Title: mbnl3 (Muscleblind-like protein 3 isoform X1) in Danio rerio

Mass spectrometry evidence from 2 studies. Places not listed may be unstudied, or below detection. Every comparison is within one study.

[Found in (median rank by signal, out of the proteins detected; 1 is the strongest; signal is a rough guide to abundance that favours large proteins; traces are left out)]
* ventricle — rank 1100 of 5000 (1 study)
* atrium — rank 1200 of 5300 (1 study)
* PAC2 cells — rank 3500 of 6400 (1 study)